Title: Proteome of untreated Aspergillus fumigatus ATCC 40014 mycelium grown in YPD broth [1-329 of 1317]

Mycelium of the reference strain Aspergillus fumigatus ATCC 40014 was grown from conidia for 24 hours in shaken YPD broth at 37 °C without any antifungal. It was then filtered, ground in liquid nitrogen and extracted in a urea–thiourea buffer for label-free proteomics. This culture served as the untreated control in a study of the agricultural triazole tebuconazole.

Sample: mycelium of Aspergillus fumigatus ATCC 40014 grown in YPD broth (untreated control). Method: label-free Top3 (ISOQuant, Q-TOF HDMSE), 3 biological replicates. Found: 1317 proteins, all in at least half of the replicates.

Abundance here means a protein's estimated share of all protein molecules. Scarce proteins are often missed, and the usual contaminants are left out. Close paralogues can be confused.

- Elongation factor 1-alpha (AFUA_1G06390); 0.69%
- Elongation factor 2 (AFUA_2G13530); 0.62%
- ATP synthase subunit beta (AFUA_5G10550); 0.61%
- Eukaryotic translation elongation factor 1 subunit Eef1-beta_ putative (AFUA_1G11190); 0.58%
- Glyceraldehyde-3-phosphate dehydrogenase (AFUA_5G01970); 0.58%
- Glutamate dehydrogenase (AFUA_4G06620); 0.55%
- Actin Act1 (AFUA_6G04740); 0.53%
- Malate dehydrogenase (AFUA_7G05740); 0.52%
- Molecular chaperone Hsp70 (AFUA_1G07440); 0.5%
- non-chaperonin molecular chaperone ATPase (AFUA_8G03930); 0.49%
- 5-methyltetrahydropteroyltriglutamate--homocysteine S-methyltransferase (AFUA_4G07360); 0.47%
- Phosphoglycerate kinase (AFUA_1G10350); 0.45%
- Enolase (enoA); 0.45%
- Nucleoside diphosphate kinase (ndk1); 0.45%
- Peroxiredoxin Asp f3 (aspf3); 0.44%
- Uncharacterized protein (AFUA_5G14680); 0.43%
- ATP synthase subunit alpha (AFUA_8G05320); 0.43%
- 40S ribosomal protein S7 (AFUA_3G10730); 0.43%
- 14-3-3 family protein (AFUA_6G06750); 0.42%
- alanine transaminase (AFUA_6G07770); 0.41%
- Large ribosomal subunit protein P2 (AFUA_2G10100); 0.4%
- 60S ribosomal protein L4_ putative (AFUA_5G03020); 0.4%
- Pyruvate decarboxylase (pdcA); 0.39%
- 40S ribosomal protein S22 (AFUA_1G15730); 0.38%
- Small ribosomal subunit protein eS1 (rps1); 0.38%
- malate dehydrogenase (AFUA_6G05210); 0.38%
- 14-3-3 family protein ArtA_ putative (AFUA_2G03290); 0.37%
- Woronin body major protein hexA (hexA); 0.37%
- G-protein comlpex beta subunit CpcB (AFUA_4G13170); 0.36%
- 60S ribosomal protein L7 (AFUA_4G03880); 0.36%
- 40S ribosomal protein S4 (AFUA_3G06840); 0.36%
- ADP/ATP translocase (AFUA_1G05390); 0.36%
- Heat shock protein 90 (hsp90); 0.35%
- Small ribosomal subunit protein uS2 (rps0); 0.35%
- 40S ribosomal protein S6 (AFUA_4G10800); 0.35%
- Cyanovirin-N domain-containing protein (AFUA_1G02290); 0.35%
- Translation elongation factor eEF-1 subunit gamma_ putative (AFUA_6G04570); 0.34%
- Alkaline serine protease (AFUA_2G03380); 0.34%
- Ribosomal protein S5 (AFUA_7G01460); 0.34%
- Tubulin alpha chain (AFUA_1G02550); 0.34%
- ATP synthase subunit gamma (AFUA_1G03510); 0.32%
- 6-phosphogluconate dehydrogenase_ decarboxylating (AFUA_6G08050); 0.32%
- Mitochondrial phosphate carrier protein (Mir1)_ putative (AFUA_1G15140); 0.32%
- 60S ribosomal protein L5_ putative (AFUA_1G12890); 0.32%
- 40S ribosomal protein S5_ putative (AFUA_1G15020); 0.32%
- Mitochondrial Hsp70 chaperone (Ssc70)_ putative (AFUA_2G09960); 0.32%
- 40S ribosomal protein S8 (AFUA_1G04320); 0.31%
- Acyl CoA binding protein family (AFUA_2G11060); 0.31%
- Inorganic pyrophosphatase (AFUA_3G08380); 0.3%
- 60S ribosomal protein L22_ putative (AFUA_3G12300); 0.3%
- Adenosylhomocysteinase (AFUA_1G10130); 0.3%
- Cytochrome b-c1 complex subunit 2_ mitochondrial (AFUA_5G04210); 0.29%
- Transaldolase (AFUA_5G09230); 0.29%
- 60S acidic ribosomal protein P0 (AFUA_1G05080); 0.29%
- Aconitate hydratase, mitochondrial (acoA); 0.29%
- Outer mitochondrial membrane protein porin (AFUA_4G06910); 0.29%
- Glutamine synthetase (AFUA_4G13120); 0.29%
- S-adenosylmethionine synthase (AFUA_1G10630); 0.28%
- 60S ribosomal protein L23 (AFUA_5G05630); 0.28%
- Mitochondrial peroxiredoxin Prx1_ putative (AFUA_4G08580); 0.28%
- Peptidyl-prolyl cis-trans isomerase (AFUA_2G03720); 0.28%
- fumarate hydratase (AFUA_6G02470); 0.28%
- Ribosomal protein L15 (AFUA_1G04660); 0.28%
- 40S ribosomal protein S3 (AFUA_1G05630); 0.27%
- 40S ribosomal protein S12 (AFUA_1G05500); 0.27%
- mitochondrial processing peptidase (AFUA_1G14200); 0.27%
- ATP-dependent RNA helicase eIF4A (tif1); 0.27%
- Fructose-bisphosphate aldolase (AFUA_3G11690); 0.27%
- Plasma membrane ATPase (AFUA_3G07640); 0.27%
- Aspartate aminotransferase_ putative (AFUA_4G10410); 0.27%
- 60S ribosomal protein L9_ putative (AFUA_1G09100); 0.27%
- Superoxide dismutase [Mn], mitochondrial (sodB); 0.27%
- Large ribosomal subunit protein uL3 (rpl3); 0.26%
- ATP citrate synthase (AFUA_6G10650); 0.26%
- 60S ribosomal protein L27a_ putative (AFUA_3G05600); 0.26%
- Cytochrome c oxidase subunit 6_ mitochondrial (AFUA_5G02750); 0.26%
- UDP-glucose 4-epimerase (AFUA_5G10780); 0.25%
- Nascent polypeptide-associated complex subunit beta (egd1); 0.25%
- 60S ribosomal protein L18 (AFUA_2G07380); 0.25%
- 60S ribosomal protein L8_ putative (AFUA_5G06360); 0.25%
- ADP-ribosylation factor (AFUA_1G11730); 0.25%
- Citrate synthase (AFUA_5G04230); 0.25%
- Transketolase (AFUA_1G13500); 0.25%
- Antigenic mitochondrial protein HSP60_ putative (AFUA_2G09290); 0.24%
- Uncharacterized protein AFUA_6G02800 (AFUA_6G02800); 0.24%
- Ubiquitin (UbiC)_ putative (AFUA_3G11260); 0.24%
- High-affinity copper transporter ctrC (ctrC); 0.24%
- 60S ribosomal protein L19 (AFUA_2G07970); 0.24%
- Ribosomal protein (AFUA_1G11710); 0.24%
- 40S ribosomal protein S9 (AFUA_3G06970); 0.24%
- 40S ribosomal protein S11 (AFUA_2G04130); 0.24%
- Dihydrolipoyl dehydrogenase (AFUA_2G02100); 0.24%
- 40S ribosomal protein S15_ putative (AFUA_2G10090); 0.23%
- 60S ribosomal protein L10 (AFUA_2G09210); 0.23%
- 60S ribosomal protein L6 (AFUA_1G11130); 0.23%
- ATP synthase subunit 4 (AFUA_8G05440); 0.23%
- Triosephosphate isomerase (AFUA_5G13450); 0.23%
- Tubulin beta chain (AFUA_1G10910); 0.23%
- Elongation factor Tu (AFUA_1G12170); 0.23%
- Hsp70 chaperone Hsp88 (AFUA_1G12610); 0.23%
- Peptidyl-prolyl cis-trans isomerase (AFUA_3G07430); 0.22%
- Phosphoglucomutase (pgmA); 0.22%
- Cell division control protein Cdc48 (AFUA_2G17110); 0.22%
- Large ribosomal subunit protein uL22 (rpl17); 0.22%
- Histone H4 (hhfA); 0.22%
- Conserved lysine-rich protein_ putative (AFUA_4G12450); 0.22%
- Fatty acid synthase beta subunit_ putative (AFUA_3G04220); 0.22%
- 60S ribosomal protein L27 (AFUA_1G06340); 0.22%
- Glucose-6-phosphate isomerase (AFUA_2G09790); 0.22%
- 40S ribosomal protein S13 (AFUA_7G05290); 0.22%
- Zinc-containing alcohol dehydrogenase_ putative (AFUA_4G08240); 0.21%
- Formate dehydrogenase (AFUA_6G04920); 0.21%
- 40S ribosomal protein S27 (AFUA_3G06640); 0.21%
- Protein disulfide-isomerase (AFUA_2G06150); 0.21%
- Nascent polypeptide-associated complex subunit alpha (egd2); 0.21%
- Squalene epoxidase erg1 (erg1); 0.21%
- Dipeptidyl-peptidase 5 (AFUA_2G09030); 0.21%
- 60S ribosomal protein L12 (AFUA_1G03390); 0.21%
- Serine hydroxymethyltransferase, cytosolic (shmB); 0.21%
- Telomere and ribosome associated protein Stm1_ putative (AFUA_3G10920); 0.21%
- ATP synthase subunit d_ mitochondrial (AFUA_6G03810); 0.21%
- Succinate dehydrogenase [ubiquinone] flavoprotein subunit_ mitochondrial (AFUA_3G07810); 0.2%
- Alkaline protease 2 (alp2); 0.2%
- 40S ribosomal protein Rps16_ putative (AFUA_2G10500); 0.2%
- Ribonuclease mitogillin (mitF); 0.2%
- 40S ribosomal protein S17_ putative (AFUA_2G10300); 0.2%
- Hydroxymethylglutaryl-CoA synthase erg13B (erg13B); 0.2%
- Cytochrome c (AFUA_2G13110); 0.2%
- Ubiquinol-cytochrome c reductase iron-sulfur subunit (AFUA_5G10610); 0.2%
- Ran-specific GTPase-activating protein 1_ putative (AFUA_5G12180); 0.2%
- Cytochrome c subunit Vb_ putative (AFUA_2G03010); 0.2%
- 60S ribosomal protein L20 (AFUA_1G04530); 0.2%
- Phosphoribosylaminoimidazolecarboxamide formyltransferase/IMP cyclohydrolase (AFUA_4G07690); 0.2%
- Glutamate decarboxylase (AFUA_6G13490); 0.2%
- Spermidine synthase (AFUA_1G13490); 0.2%
- UTP--glucose-1-phosphate uridylyltransferase (AFUA_7G01830); 0.2%
- 60S ribosomal protein L13 (AFUA_4G04460); 0.2%
- Acetyl-CoA acetyltransferase erg10B, cytosolic (erg10B); 0.19%
- 60S ribosomal protein L21_ putative (AFUA_3G06960); 0.19%
- Nucleosome assembly protein Nap1_ putative (AFUA_5G05540); 0.19%
- Cytochrome c oxidase subunit V (AFUA_5G10560); 0.19%
- 40S ribosomal protein S11 (AFUA_2G10440); 0.19%
- Uncharacterized protein (AFUA_3G02600); 0.19%
- quinol--cytochrome-c reductase (AFUA_1G02070); 0.19%
- coproporphyrinogen oxidase (AFUA_1G07480); 0.19%
- 60S ribosomal protein L11 (AFUA_4G07730); 0.19%
- Endoplasmic reticulum chaperone BiP (AFUA_2G04620); 0.19%
- Pyruvate dehydrogenase E1 component subunit beta (AFUA_3G04170); 0.19%
- Eukaryotic translation initiation factor eIF-5A (AFUA_1G04070); 0.19%
- Histone H2B (htb1); 0.19%
- Acetyltransferase component of pyruvate dehydrogenase complex (AFUA_7G05720); 0.19%
- ATP citrate synthase (AFUA_6G10660); 0.19%
- Large ribosomal subunit protein P1 (AFUA_1G06830); 0.18%
- 40S ribosomal protein S10a (AFUA_2G02150); 0.18%
- D-xylose reductase (AFUA_4G11730); 0.18%
- Rab GDP dissociation inhibitor (AFUA_2G11150); 0.18%
- ThiJ/PfpI family protein (AFUA_3G06720); 0.18%
- Cytochrome c peroxidase, mitochondrial (ccp1); 0.18%
- NADH-ubiquinone oxidoreductase_ subunit G_ putative (AFUA_5G04370); 0.18%
- Inosine-5'-monophosphate dehydrogenase (AFUA_2G03610); 0.18%
- Translationally-controlled tumor protein homolog (AFUA_1G16840); 0.18%
- Curved DNA-binding protein (42 kDa protein) (AFUA_2G16820); 0.18%
- Acetohydroxy-acid reductoisomerase (AFUA_3G14490); 0.18%
- Thioredoxin (AFUA_5G11320); 0.18%
- GMC oxidoreductase_ putative (AFUA_3G01580); 0.18%
- Ribosomal protein S13p/S18e (AFUA_6G13550); 0.18%
- glutamine--fructose-6-phosphate transaminase (isomerizing) (AFUA_6G06340); 0.17%
- isocitrate dehydrogenase (NAD(+)) (AFUA_1G12800); 0.17%
- GTP-binding nuclear protein (AFUA_6G13300); 0.17%
- Chaperonin_ putative (AFUA_6G10700); 0.17%
- RNP domain protein (AFUA_5G07120); 0.17%
- Alcohol dehydrogenase_ zinc-containing_ putative (AFUA_1G04620); 0.17%
- Ribosomal protein L14 (AFUA_6G03830); 0.17%
- Large ribosomal subunit protein eL28 (AFUA_6G05200); 0.17%
- 60S ribosomal protein L32 (AFUA_2G16370); 0.17%
- 60S ribosomal protein L35Ae (AFUA_3G08460); 0.17%
- 40S ribosomal protein S19 (AFUA_1G05340); 0.17%
- Pyruvate kinase (AFUA_6G07430); 0.17%
- Polyadenylate-binding protein, cytoplasmic and nuclear (pab1); 0.17%
- 2-oxoglutarate dehydrogenase_ mitochondrial (AFUA_4G11650); 0.17%
- 60S ribosomal protein L8 (AFUA_6G12990); 0.16%
- UPF0136 domain protein (AFUA_1G03720); 0.16%
- Cytochrome b-c1 complex subunit 7 (AFUA_4G06790); 0.16%
- 4-aminobutyrate aminotransferase (AFUA_5G06680); 0.16%
- Translational activator_ putative (AFUA_2G07960); 0.16%
- NADH-ubiquinone oxidoreductase 39 kDa subunit_ putative (AFUA_6G12790); 0.16%
- 60S ribosomal protein L31e (AFUA_6G13250); 0.16%
- Histone H2A (hta1); 0.16%
- mRNA binding post-transcriptional regulator (Csx1)_ putative (AFUA_7G02230); 0.16%
- Translation elongation factor eEF-3_ putative (AFUA_7G05660); 0.16%
- NADH-cytochrome b5 reductase 2 (mcr1); 0.16%
- Fatty acid synthase subunit alpha (AFUA_3G04210); 0.16%
- pyridoxal 5'-phosphate synthase (glutamine hydrolyzing) (AFUA_5G08090); 0.15%
- 60S ribosomal protein L37a (AFUA_2G16880); 0.15%
- Aminopeptidase (AFUA_5G04330); 0.15%
- Uncharacterized protein (AFUA_3G06460); 0.15%
- 60S ribosomal protein L30_ putative (AFUA_2G09200); 0.15%
- homocitrate synthase (AFUA_4G10460); 0.15%
- Aspartate transaminase_ putative (AFUA_2G09650); 0.15%
- 60S ribosomal protein L38_ putative (AFUA_4G07845); 0.15%
- Small COPII coat GTPase sar1 (sar1); 0.15%
- isocitrate dehydrogenase (NAD(+)) (AFUA_6G06370); 0.15%
- 40S ribosomal protein S25 (AFUA_1G16523); 0.15%
- dihydrolipoyllysine-residue succinyltransferase (AFUA_3G05370); 0.14%
- Pyruvate dehydrogenase E1 component subunit alpha (AFUA_1G06960); 0.14%
- Multifunctional fusion protein (AFUA_6G08750); 0.14%
- Saccharopine dehydrogenase (AFUA_3G11710); 0.14%
- Isocitrate dehydrogenase (AFUA_3G08660); 0.14%
- Succinate--CoA ligase (AFUA_4G04520); 0.14%
- Carbonic anhydrase (AFUA_4G11250); 0.14%
- Cytochrome b5_ putative (AFUA_2G04710); 0.14%
- Actin cytoskeleton protein (VIP1)_ putative (AFUA_2G10030); 0.14%
- Acetyl-CoA carboxylase (AFUA_2G08670); 0.14%
- Translation initiation factor 2 alpha subunit_ putative (AFUA_3G13480); 0.14%
- Septin (AFUA_1G08850); 0.14%
- DRAP deaminase_ putative (AFUA_3G07440); 0.14%
- Obg-like ATPase 1 (AFUA_1G09800); 0.13%
- Ribosomal protein L16a (AFUA_1G05990); 0.13%
- Aldehyde reductase (AKR1)_ putative (AFUA_6G10260); 0.13%
- Choline oxidase (CodA)_ putative (AFUA_8G04090); 0.13%
- 40S ribosomal protein S24 (AFUA_7G02140); 0.13%
- phenylalanine--tRNA ligase (AFUA_2G03580); 0.13%
- rRNA 2'-O-methyltransferase fibrillarin (AFUA_1G14220); 0.13%
- Tropomyosin_ putative (AFUA_7G04210); 0.13%
- Regulatory protein SUAPRGA1 (AFUA_3G09030); 0.13%
- Vanillin dehydrogenase_ putative (AFUA_1G03620); 0.13%
- Ribosomal protein L34 protein_ putative (AFUA_2G03040); 0.13%
- Secretion related GTPase SrgB/Ypt1 (AFUA_5G04320); 0.13%
- Vacuolar protease A (pep2); 0.13%
- Ammonium-dependent carbamoyl phosphate synthetase (AFUA_2G10070); 0.13%
- alcohol dehydrogenase (AFUA_5G06240); 0.13%
- Uncharacterized protein (AFUA_1G09030); 0.13%
- ATP synthase subunit 5_ mitochondrial (AFUA_2G12400); 0.12%
- Isochorismatase family hydrolase_ putative (AFUA_6G12220); 0.12%
- Succinate--CoA ligase (AFUA_5G06130); 0.12%
- Phosphoenolpyruvate carboxykinase (ATP) (AFUA_6G07720); 0.12%
- Serine/threonine-protein phosphatase 2B catalytic subunit (cnaA); 0.12%
- proline--tRNA ligase (AFUA_2G16010); 0.12%
- Asp-hemolysin (AFUA_3G00590); 0.12%
- CBS and PB1 domain protein (AFUA_1G06780); 0.12%
- Glycine cleavage system H protein (AFUA_1G12070); 0.12%
- Eukaryotic translation initiation factor 3 subunit C (nip1); 0.12%
- Adenosine kinase (AFUA_5G06390); 0.12%
- FK506-binding protein 1A (fpr1A); 0.12%
- 40S ribosomal protein S10b (AFUA_6G12660); 0.12%
- ATP synthase subunit delta_ mitochondrial (AFUA_1G03100); 0.12%
- Cytochrome c oxidase subunit 2 (AFUA_m0490); 0.12%
- Saccharopine dehydrogenase Lys9_ putative (AFUA_4G11340); 0.12%
- Phospho-2-dehydro-3-deoxyheptonate aldolase (AFUA_7G04070); 0.12%
- Dienelactone hydrolase family protein (AFUA_6G12740); 0.12%
- Profilin (AFUA_4G03050); 0.12%
- Cofilin (AFUA_5G10570); 0.12%
- Globin-sensor domain-containing protein (AFUA_1G03610); 0.12%
- Small ribosomal subunit protein uS12 (rps23); 0.12%
- Phosphotransferase (AFUA_2G05910); 0.12%
- D-xylose reductase (AFUA_1G09930); 0.11%
- Protein ecm33 (ecm33); 0.11%
- NADH-ubiquinone oxidoreductase 304 kDa subunit (AFUA_6G08810); 0.11%
- 60S ribosomal protein L36 (AFUA_4G07435); 0.11%
- argininosuccinate synthase (AFUA_2G04310); 0.11%
- Peptidyl-prolyl cis-trans isomerase D (cpr6); 0.11%
- Lactoylglutathione lyase (AFUA_6G07940); 0.11%
- phosphoglycerate mutase (2_3-diphosphoglycerate-independent) (AFUA_3G09290); 0.11%
- Glycolipid transfer protein HET-C2_ putative (AFUA_3G13820); 0.11%
- protein disulfide-isomerase (AFUA_5G12260); 0.11%
- Tripeptidyl-peptidase sed2 (sed2); 0.11%
- Probable electron transfer flavoprotein subunit alpha (AFUA_7G05470); 0.11%
- protein-synthesizing GTPase (AFUA_4G07580); 0.11%
- Protein transport protein sec24 (sec24); 0.11%
- Tyrosinase_ putative (AFUA_3G01070); 0.11%
- IgE-binding protein (AFUA_6G00430); 0.11%
- Glycine cleavage system P protein (AFUA_4G03760); 0.11%
- Nitroreductase family protein_ putative (AFUA_5G09910); 0.11%
- Clathrin heavy chain (AFUA_4G07700); 0.11%
- Small ribosomal subunit protein eS21 (rps21); 0.11%
- valine--tRNA ligase (AFUA_8G04800); 0.11%
- 60S ribosomal protein L24a (AFUA_6G02440); 0.11%
- Tubulin beta chain (AFUA_7G00250); 0.11%
- UDP-N-acetylglucosamine diphosphorylase (AFUA_7G02180); 0.11%
- Eukaryotic translation initiation factor 3 subunit M (AFUA_7G03980); 0.11%
- Sterol 14-alpha demethylase cyp51A (cyp51A); 0.11%
- Protein yop1 (yop1); 0.1%
- Eukaryotic translation initiation factor 3 subunit K (AFUA_3G09280); 0.1%
- Mitochondrial GTP/GDP transporter Ggc1_ putative (AFUA_1G07450); 0.1%
- Dynamin GTPase_ putative (AFUA_6G11890); 0.1%
- 40S ribosomal protein S29_ putative (AFUA_6G12720); 0.1%
- AhpC/TSA family thioredoxin peroxidase_ putative (AFUA_8G07130); 0.1%
- Septin (AFUA_5G03080); 0.1%
- Eukaryotic translation initiation factor 3 subunit F (AFUA_1G09330); 0.1%
- Heat shock protein (Sti1)_ putative (AFUA_7G01860); 0.1%
- 40S ribosomal protein S26 (AFUA_1G06770); 0.1%
- Arginine-requiring protein 2 (AFUA_6G02910); 0.1%
- Diphosphomevalonate decarboxylase mvd1 (mvd1); 0.1%
- Catalase B (catB); 0.1%
- Dienelactone hydrolase family protein (AFUA_6G01940); 0.1%
- inositol-3-phosphate synthase (AFUA_2G01010); 0.1%
- Rho GTPase Rho1 (AFUA_6G06900); 0.1%
- Alanine--tRNA ligase (ALA1); 0.1%
- NADH dehydrogenase [ubiquinone] flavoprotein 1_ mitochondrial (AFUA_4G11050); 0.099%
- Histidine biosynthesis trifunctional protein (AFUA_1G14570); 0.099%
- Pyruvate carboxylase (AFUA_4G07710); 0.099%
- glycine--tRNA ligase (AFUA_5G05920); 0.099%
- Tryptophan synthase (AFUA_2G13250); 0.098%
- Coronin (AFUA_2G14270); 0.098%
- Homoserine dehydrogenase (AFUA_3G11640); 0.097%
- Nucleoside-diphosphate-sugar epimerase family protein (AFUA_3G02640); 0.097%
- DUF2433 domain-containing protein (AFUA_6G09920); 0.097%
- 2-isopropylmalate synthase (AFUA_1G15000); 0.097%
- Phosphotransmitter protein Ypd1_ putative (AFUA_4G10280); 0.097%
- Histone H3 (hhtA); 0.097%
- 60S ribosomal protein L35 (AFUA_1G10510); 0.096%
- Clustered mitochondria protein homolog (clu1); 0.096%
- 26S proteasome regulatory subunit RPN1 (AFUA_5G11720); 0.096%
- Dynein light chain (AFUA_1G04850); 0.095%
- Nuclear transport factor 2 (AFUA_3G10460); 0.094%
- RNA-binding La domain protein (AFUA_1G12590); 0.094%
- Metallopeptidase MepB (AFUA_7G05930); 0.094%
- Protein transport protein Sec61 alpha subunit_ putative (AFUA_5G08130); 0.094%
- Succinate dehydrogenase [ubiquinone] iron-sulfur subunit_ mitochondrial (AFUA_5G10370); 0.094%
- Eukaryotic translation initiation factor 3 subunit L (AFUA_2G10380); 0.094%
- Uricase (AFUA_2G10520); 0.093%
- Ribosomal protein L26 (AFUA_6G11260); 0.093%
- Tryprostatin B synthase ftmPT1 (ftmPT1); 0.093%
- Allergen Asp f 4 (AFUA_2G03830); 0.093%
- Mannose-6-phosphate isomerase (pmi1); 0.092%
- O-methyltransferase (AFUA_2G17820); 0.092%
- Glutamate carboxypeptidase_ putative (AFUA_3G05450); 0.092%
- glutamate synthase (NADH) (AFUA_1G07380); 0.092%
- Superoxide dismutase (AFUA_4G11580); 0.092%

Translation elongation factors, ATP synthase subunits, glycolytic enzymes such as glyceraldehyde-3-phosphate dehydrogenase, phosphoglycerate kinase and enolase, and chaperones (Hsp70, Hsp90) lead the list, as expected for actively growing hyphae. The major allergen peroxiredoxin Asp f3 and the Woronin body protein HexA are also among the most abundant proteins.